Large ribosomal subunit protein mL52 (MRPL52) in Homo sapiens [Q86TS9]

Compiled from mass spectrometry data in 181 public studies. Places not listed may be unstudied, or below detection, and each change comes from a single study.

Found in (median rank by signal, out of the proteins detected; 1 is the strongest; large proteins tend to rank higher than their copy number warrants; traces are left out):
* SK-N-BE(2)-C cells	no. 1200 of 4700 (1 study)
* BeWo b30 cells	no. 1200 of 3400 (1 study)
* VL-17A cells	no. 1800 of 6100 (1 study)
* SEM cells	no. 2400 of 8100 (1 study)
* SK-MEL-239 cells	no. 1900 of 4700 (1 study)
* QBI-293 cells	no. 2400 of 7000 (1 study)
* bone marrow plasma cells	no. 1500 of 2800 (1 study)
* NUGC-4 cells	no. 1400 of 2300 (1 study)
* KM12L4a cells	no. 2300 of 5600 (1 study)
* kidney tubules	no. 2200 of 5000 (1 study)
* HEK293T cells	no. 2600 of 6400 (11 studies, middle half 2000 to 3400)
* bile duct	no. 2200 of 4600 (1 study)
* CuFi-5 cells	no. 2000 of 3700 (1 study)
* low-grade serous ovarian carcinoma cell lines	no. 2500 of 5500 (1 study)
* induced hepatocytes	no. 2600 of 5900 (1 study)
* jejunal mucosa	no. 2800 of 6400 (1 study)
* skin organoid epidermis	no. 2900 of 7100 (1 study)
* HMy2.C1R cells	no. 3100 of 7700 (1 study)
* MCF-7 cells	no. 2900 of 6500 (6 studies, 2100 to 4600)
* jejunal enteroids	no. 3000 of 6700 (1 study)
* SCaBER cells	no. 2800 of 5400 (1 study)
* HUVEC	no. 3100 of 6300 (2 studies, 1700 to 4500)
* HMC3 cells	no. 3500 of 8100 (2 studies, 2900 to 4200)
* pancreatic cancer cells	no. 2500 of 4000 (1 study)
* fibroblasts	no. 3400 of 7200 (2 studies, 2700 to 4100)
* SW620 cells	no. 3600 of 7900 (1 study)
* pericytes (Homo sapiens with Human immunodeficiency virus 1 with Severe acute respiratory syndrome coronavirus 2)	no. 3300 of 6500 (1 study)
* iPSC-derived macrophages	no. 3900 of 9100 (1 study)
* CD34+ hematopoietic stem/progenitor cells	no. 3500 of 7000 (1 study)
* SW480 cells	no. 3800 of 8200 (2 studies, 3600 to 3900)
* HCT116 cells	no. 3100 of 5400 (10 studies, middle half 2000 to 4200)
* MD55A3 cells	no. 3600 of 7700 (1 study)
* A431 cells	no. 2800 of 4400 (1 study)
* AsPC-1 cells	no. 2700 of 4000 (1 study)
* jejunal enterocytes	no. 3300 of 6200 (1 study)
* induced pluripotent stem cells	no. 3700 of 7500 (6 studies, 2400 to 4800)
* keratinocytes	no. 2800 of 4300 (1 study)
* OCI-AML3 cells	no. 2800 of 4300 (1 study)
* pericytes (Homo sapiens with Severe acute respiratory syndrome coronavirus 2)	no. 3500 of 6500 (1 study)
* PANC-1 cells	no. 3900 of 7800 (1 study)
* Huh7 xenograft tumor (Homo sapiens with Mus musculus)	no. 2900 of 4400 (1 study)
* T-ALL cells	no. 3800 of 7500 (1 study)
* A549 cells	no. 3800 of 7400 (5 studies, 2700 to 4600)
* SUM159PT cells	no. 3700 of 6800 (2 studies, 2700 to 4700)
* fibroblasts (Homo sapiens with Human betaherpesvirus 5)	no. 3700 of 6900 (1 study)
* TEX cells	no. 3800 of 6800 (1 study)
* K562 cells	no. 3900 of 7100 (3 studies, 2100 to 4500)
* CD4+ T cells	no. 4100 of 7700 (2 studies, 2800 to 5400)
* DKFZ-BT40 cells	no. 3500 of 5600 (1 study)
* KYSE-270 cells	no. 4300 of 8300 (1 study)
* dermal lymphatic endothelial cells	no. 3200 of 4600 (1 study)
* A2780 cells	no. 4100 of 7600 (2 studies, 3600 to 4600)
* gastric cancer cell lines	no. 4100 of 7500 (1 study)
* MV4-11 cells	no. 3900 of 6900 (2 studies, 2600 to 5200)
* LNCaP AI cells	no. 3900 of 6700 (1 study)
* luminal progenitor cells	no. 3600 of 5800 (1 study)
* AMO-1 cells	no. 3500 of 5300 (1 study)
* right atrium	no. 3500 of 5200 (1 study)
* HEK293 cells	no. 4000 of 6900 (10 studies, middle half 2500 to 4600)
* iPSC-derived cardiomyocytes	no. 4100 of 7100 (2 studies, 1700 to 6500)
* pericytes	no. 4000 of 6500 (1 study)
* HepG2 cells	no. 4500 of 8200 (5 studies, 1600 to 5700)
* HUVEC-CS cells	no. 3900 of 5900 (1 study)
* A549 cells (Homo sapiens with Influenza A virus)	no. 4700 of 8600 (1 study)
* A375 cells	no. 4600 of 8100 (3 studies, 3600 to 4600)
* DKFZ-BT66 cells	no. 3800 of 5700 (1 study)
* embryonic stem cells	no. 4900 of 9300 (2 studies, 4300 to 5500)
* peripheral blood leukemia cells	no. 3800 of 5500 (1 study)
* induced neurons	no. 4500 of 7600 (1 study)
* MM.1S cells	no. 4300 of 6800 (3 studies, 1600 to 5000)
* HFFF-TERT fibroblasts (Homo sapiens with human cytomegalovirus)	no. 3900 of 5800 (1 study)
* SH-SY5Y cells	no. 4400 of 7100 (5 studies, 4100 to 6400)
* RKO cells	no. 4400 of 7100 (2 studies, 3900 to 4900)
* iPSC-derived endothelial cells	no. 4300 of 6700 (1 study)
* organotypic epidermis	no. 4300 of 6700 (1 study)
* T-REx-293 cells	no. 4400 of 7100 (2 studies, 3400 to 5500)
* HT-29 cells	no. 5100 of 9400 (2 studies, 4700 to 5500)
* Ramos cells	no. 4300 of 6600 (1 study)
* IMR-90 cells	no. 5000 of 8800 (1 study)
* renal proximal tubular epithelial cells	no. 4600 of 7500 (1 study)
* prostate cancer cells	no. 5200 of 9600 (1 study)
* mesenchymal stem cells	no. 4600 of 7500 (1 study)
* renal proximal tubular epithelial cells (Homo sapiens with BK polyomavirus)	no. 4800 of 7500 (1 study)
* cancer cell lines	no. 4500 of 6600 (1 study)
* foreskin fibroblasts	no. 4700 of 7200 (1 study)
* MDA-MB-231 cells	no. 4500 of 6600 (3 studies, 3300 to 5000)
* SU.86.86 cells	no. 5000 of 7900 (1 study)
* U2OS cells	no. 5100 of 8300 (4 studies, 2700 to 6000)
* glioblastoma cells	no. 5200 of 8700 (2 studies, 4500 to 5900)
* retinal pigment epithelium	no. 4800 of 7100 (1 study)
* urothelial cells (Homo sapiens with BK polyomavirus)	no. 4900 of 7500 (1 study)
* urothelial cells	no. 4900 of 7500 (1 study)
* NCI-H929 cells	no. 5200 of 8500 (1 study)
* endothelial colony forming cells	no. 5200 of 8300 (1 study)
* OV231 cells	no. 4900 of 7200 (1 study)
* prefrontal cortex	no. 5400 of 8500 (1 study)
* Huh7 cells	no. 5500 of 9000 (2 studies, 4400 to 6700)
* U937 cells	no. 5000 of 7300 (1 study)
* LNCaP cells	no. 5500 of 8800 (1 study)
* embryoid bodies	no. 5000 of 7200 (1 study)
* cholangiocytes	no. 5100 of 7500 (1 study)
* COR-L24 cells	no. 5500 of 8500 (1 study)
* SW1463 cells	no. 5600 of 8600 (1 study)
* JJN-3 cells	no. 5600 of 8400 (1 study)
* MIA PaCa-2 cells	no. 5900 of 8600 (1 study)

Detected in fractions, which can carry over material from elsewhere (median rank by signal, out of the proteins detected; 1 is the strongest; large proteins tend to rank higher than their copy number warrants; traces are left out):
* K562 cells, mitochondria soluble fraction	no. 230 of 2200 (1 study)
* HEK293T cells, mitoribosomes	no. 170 of 580 (1 study)
* K562 cells, mitochondria	no. 450 of 3100 (1 study)
* HEK293T cells, mitochondria	no. 470 of 2700 (2 studies, 230 to 720)
* K562 cells, mitochondria insoluble fraction	no. 570 of 2700 (1 study)
* HAP1 cells, mitochondria	no. 640 of 2700 (1 study)
* HCT116 cells, mitochondria	no. 740 of 2700 (1 study)
* HEK293 cells, mitochondria	no. 1100 of 4500 (2 studies, 190 to 1900)

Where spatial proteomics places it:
* mitochondrion	Flp-In 293 cells, HEK293 cells

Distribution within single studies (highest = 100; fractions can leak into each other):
* SK-BR-3 cells 100, LCC2 cells 94, HCC1954 cells 74, MCF7 cells 71, down to HCC1937 cells 55
* HUVEC 100, iPSC-derived endothelial cells 12, induced pluripotent stem cells 7
* HepG2 cells 100, HuH-1 cells 83, HuH-6 cells 69, PLC/PRF/5 cells 68, down to HLE cells 17
* HepG2 cells 100, HuH-1 cells 83, Huh-6 cells 68, PLC/PRF/5 cells 68, down to HLE cells 17
* fractions of MDA-MB-231 cells: motile vesicles 100, blebbisomes 80

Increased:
* STBD1 siRNA knockdown vs control siRNA, in human clear cell renal cell carcinoma (ccRCC) cell line cells: 1.6-fold (n=3)
* Torin plus ATR inhibitor vs Torin alone, in cultured human cells (FamC set): 1.3-fold (n=4)
* Torin plus ATR inhibitor vs Torin alone, in cultured human cells (FamB set): 1.4-fold (n=4)
* AOX expression in COX6B1 knockout vs COX6B1 knockout, in human HEK293 cells: 1.5-fold (n=3)
* CerS6-Flag transfection vs empty vector, in human HEK293T cells: 2.7-fold (n=4)
* day 11 of differentiation vs day 0 iPSCs, in human Ff-I01 iPSCs differentiated into hepatocyte-like cells in 2D culture: 1.3-fold (n=3)
* day 13 of differentiation vs day 0 iPSCs, in human Ff-I01 iPSCs differentiated into hepatocyte-like cells in 2D culture: 1.5-fold (n=3)
* day 17 of differentiation vs day 0 iPSCs, in human Ff-I01 iPSCs differentiated into hepatocyte-like cells in 2D culture: 2.3-fold (n=2)
* retinoic acid in 10% FBS for 6 days vs undifferentiated, in human SH-SY5Y neuroblastoma cells: 4.9-fold (n=3)
* DOT1L inhibitor plus EZH2 inhibitor vs DMSO, in human SU-DHL-6 diffuse large B cell lymphoma cells: quantified only in Combination (n=4)

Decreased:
* PeS-9 (4 µM, 48 h) vs DMSO vehicle, in human 22Rv1 prostate cancer cells: 2.2-fold (n=3)
* LPS (24 h) vs untreated, in differentiated polarized monolayers of human ARPE-19 cells: 2.5-fold (n=3)
* IMT1 (48 h) vs untreated, in cultured human cancer cells: 2.4-fold (n=5)
* IMT1 (96 h) vs untreated, in cultured human cancer cells: 3.8-fold (n=5)
* WEHI-092 (10 µM, 6 h) vs DMSO, in human DLD-1 colorectal cancer cells: 1.8-fold (n=5)
* embryoid bodies vs iPSCs, in embryoid bodies differentiated from human hi12 iPSCs vs human hi12 induced pluripotent stem cells: 1.4-fold (n=3)
* 40 µM berberine vs DMSO control, in human HCT116 colon cancer cells: quantified only in control (n=3, technical repeats)
* GTPBP8 knockout vs wild type, in mitochondria isolated from human HEK293 cells: 2-fold (n=3)
* MFN2 knockout vs wild type, in human HEK293 cells: 1.5-fold (n=5)
* COX6B1 knockout vs wild type, in human HEK293 cells: 2.9-fold (n=3)
* ATP5F1B knockout vs wild type, in human HEK293 cells: 3.3-fold (n=3)
* chronic heat stress 39 °C for 4 days vs 37 °C, Hsp90α knockout, in human HEK293T cells: 1.6-fold (n=3)
* chronic heat stress 39 °C for 4 days vs 37 °C, Hsp90β knockout, in human HEK293T cells: 1.6-fold (n=3)
* NDUFB10 knockout vs wild type, in human HEK293T cells: quantified only in wild type (n=3)
* ATP5PD knockout vs wild type, in human HEK293T cells: 1.7-fold (n=3)
* MG132 vs DMSO in complete medium, in human HEK293T cells: 2-fold (n=4)
* MLN4924 vs DMSO in complete medium, in human HEK293T cells: 1.6-fold (n=4)
* MG132 vs DMSO in cysteine-free medium, in human HEK293T cells: 2.6-fold (n=4)
* MLN4924 vs DMSO in cysteine-free medium, in human HEK293T cells: 1.7-fold (n=4)
* day 1 vs day 0 of neuronal differentiation, in H9 human embryonic stem cells differentiating into induced neurons by NGN2 induction: 1.7-fold (n=2)
* day 2 vs day 0 of neuronal differentiation, in H9 human embryonic stem cells differentiating into induced neurons by NGN2 induction: 2-fold (n=2)
* day 4 vs day 0 of neuronal differentiation, in H9 human embryonic stem cells differentiating into induced neurons by NGN2 induction: 1.9-fold (n=2)
* day 6 vs day 0 of neuronal differentiation, in H9 human embryonic stem cells differentiating into induced neurons by NGN2 induction: 1.9-fold (n=2); this study has 3 more such comparisons
* day 7 of neuronal induction vs undifferentiated iPSCs, in human iPSC-derived cells carrying doxycycline-inducible NGN2, cultured feeder-free: 1.6-fold (n=3)
* day 14 of neuronal induction vs undifferentiated iPSCs, in human iPSC-derived cells carrying doxycycline-inducible NGN2, cultured feeder-free: 2.5-fold (n=3)
* erdafitinib-resistant vs parental, in human JMSU1 bladder cancer cells: 2-fold (n=3)
* long-term estrogen-deprived (LTED) cells in their own estrogen-free medium vs parental cells in normal medium, in human MCF7 breast cancer cells: 1.8-fold (n=3)
* long-term estrogen deprivation vs parental regular medium, in human MCF7 breast cancer cells: 1.7-fold (n=3)
* radioresistant vs parental (radiosensitive), in human MDA-MB-231 triple-negative breast cancer cells: 2.5-fold (n=3)
* JPH203 vs untreated, in human MIA PaCa-2 pancreatic cancer cells: 1.4-fold (n=3)
* compound T (48 h) vs DMSO, in human PC3 cells: 1.7-fold (n=3)
* day 18 vs day 0 of neuronal induction, 2D culture, in human ReNcell neural stem cells differentiated into neurons: 2.7-fold (n=2)
* 10 µM TBBPA vs DMSO (8 days), in in vitro differentiated human SGBS adipocytes: 3.4-fold (n=4)
* TBXT-inhibiting DARPin D4 vs control DARPin E3_5, both with IGFBP3 knockout, in human UM-Chor1 chordoma cells expressing Cas9: 2.5-fold (n=3)

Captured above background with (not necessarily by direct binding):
* FLAG-SFXN4 pull-down vs control pull-down, in anti-FLAG pull-downs from human HEK293 cells: 3.9-fold (n=3)
* COX4-FLAG pull-down vs untagged control, in anti-FLAG pull-downs from human HEK293 cells: 3.7-fold (n=3)
* GTPBP5::FLAG pull-down vs control HEK293T FLAG pull-down, in anti-FLAG pull-downs from mitochondria of human HEK293T Flp-In T-REx cells: 19-fold (n=2)
* H1.2 pull-down vs empty beads, in Strep-Tactin pull-downs from human HEK293T cell lysate: 37-fold (n=3)
* HA-tagged IGF2BP2 pull-down vs empty-vector control pull-down, mock-infected, in anti-HA pull-downs from human Huh7.5 hepatoma cells: quantified only in IGF2BP2 mock (n=5)
* HA-tagged IGF2BP2 pull-down vs empty-vector control pull-down, Zika virus-infected, in anti-HA pull-downs from human Huh7.5 hepatoma cells: quantified only in IGF2BP2 ZIKV (n=5)
* FLAG-MRG15 wild type pull-down vs empty vector, no UV, in anti-FLAG pull-downs from human U2OS cells overexpressing N-terminally FLAG-tagged constructs: quantified only in WT no UV (n=2)

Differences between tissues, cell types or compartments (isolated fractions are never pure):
* foreskin fibroblasts vs H9 embryonic stem cells, in Homo sapiens: 1.4-fold lower (n=3)
* HepG2 cells vs PH5CH hepatocytes, in Homo sapiens: 4.1-fold higher (n=3)
* HUVECs vs iPSCs, in Homo sapiens: 8.6-fold higher (n=3)
* MoVes vs small EVs, in extracellular vesicles from human MDA-MB-231 breast cancer cells: quantified only in MoVes (n=3)

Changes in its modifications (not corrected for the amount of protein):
* S118 phosphorylation (Q86TS9): USP7 inhibitor (2 h) vs untreated, in human retinal pigment epithelial cells: 1.6-fold higher (n=3)
* S118 phosphorylation (Q86TS9): USP7 inhibitor (4 h) vs untreated, in human retinal pigment epithelial cells: 3.5-fold higher (n=2)